# Escherichia coli puuA, Gamma-glutamylputrescine synthetase PuuA

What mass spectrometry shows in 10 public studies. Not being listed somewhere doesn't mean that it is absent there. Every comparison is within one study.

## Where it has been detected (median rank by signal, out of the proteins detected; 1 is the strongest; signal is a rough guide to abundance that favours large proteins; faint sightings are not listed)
biofilm: no. 1500 of 2400 (1 study)
cultured cells: no. 1600 of 2500 (5 studies, 370 to 1800)

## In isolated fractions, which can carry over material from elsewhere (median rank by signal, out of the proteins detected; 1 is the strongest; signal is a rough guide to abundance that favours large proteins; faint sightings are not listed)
cultured cells, protein aggregates: no. 450 of 2400 (1 study)

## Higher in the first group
ssrA deletion vs wild type, both with pMW118 vector [Escherichia coli BW25113 cultures carrying the pMW118 vector]: quantified only in ΔssrA (n=3)
aerobic vs anaerobic growth, wild type [Escherichia coli K-12 MG1655 cells grown in MOPS glucose minimal medium]: 30x (n=3)
sdsR deletion vs wild type [Escherichia coli K-12 MG1655 cells grown in Gutnick minimal medium and nitrogen-starved for 24 h]: 1.4x (n=3)
hfq deletion vs wild type [Escherichia coli K-12 MG1655 cells grown in Gutnick minimal medium and nitrogen-starved for 24 h]: 2.2x (n=3)

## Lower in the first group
editing-deficient IleRS vs wild-type IleRS, both with clpB deletion and valine added [Escherichia coli K-12 cells]: 4.6x (n=4)
editing-deficient IleRS vs wild-type IleRS, both with clpB deletion and norvaline added [Escherichia coli K-12 cells]: 5.8x (n=4)
valine added vs no addition, editing-deficient IleRS with clpB deletion [Escherichia coli K-12 cells]: 6.1x (n=4)
norvaline added vs no addition, editing-deficient IleRS with clpB deletion [Escherichia coli K-12 cells]: 1.8x (n=4)
fur deletion vs wild type, aerobic growth [Escherichia coli K-12 MG1655 cells grown in MOPS glucose minimal medium]: 5.6x (n=3)
90 min outgrowth vs stationary phase (0 min) [Escherichia coli K-12 cells growing in LB]: quantified only in 0 min (n=2)
tolC ybjP double deletion vs wild type, exponential phase [Escherichia coli BW25113 cells grown in Mueller Hinton broth, exponential phase]: 20x (n=3)
tolC ybjP double deletion vs wild type, stationary phase [Escherichia coli BW25113 cells grown in Mueller Hinton broth, stationary phase]: 32x (n=3)